## Sesn2, Sestrin 2, Rattus norvegicus [B2GUV6]

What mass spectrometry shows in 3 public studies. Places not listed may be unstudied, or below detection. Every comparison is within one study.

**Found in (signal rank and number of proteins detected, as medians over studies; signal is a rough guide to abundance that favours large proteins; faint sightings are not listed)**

• INS-1E cells  rank 3700 of 10000 (1 study)

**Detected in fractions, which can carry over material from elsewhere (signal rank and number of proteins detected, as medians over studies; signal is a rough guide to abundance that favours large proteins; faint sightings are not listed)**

• INS-1E cells, cytoplasm  rank 2000 of 6800 (1 study)

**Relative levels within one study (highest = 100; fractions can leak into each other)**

• fractions of INS-1E cells: cytoplasm 100, whole 46, nucleus 18, membranes 8

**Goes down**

• rat INS-1E insulinoma cells; thapsigargin 200 nM (4 h) vs untreated: 2.2x (n=2)
• rat INS-1E insulinoma cells; thapsigargin 200 nM (16 h) vs untreated: 2.3x (n=2)
• rat INS-1E insulinoma cells; thapsigargin 200 nM (24 h) vs untreated: 1.8x (n=2)
• primary cells from DMBA-induced mammary tumours of female Wistar rats, expanded in culture; 3D spheroid culture vs 2D monolayer culture: 2.2x (n=5)

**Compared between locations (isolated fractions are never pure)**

• Rattus norvegicus INS-1E cells; cytoplasm vs total lysate: 1.7x higher (n=3)
• Rattus norvegicus INS-1E cells; membrane fraction vs total lysate: 6x lower (n=3)
• Rattus norvegicus INS-1E cells; nucleus vs total lysate: 2.7x lower (n=3)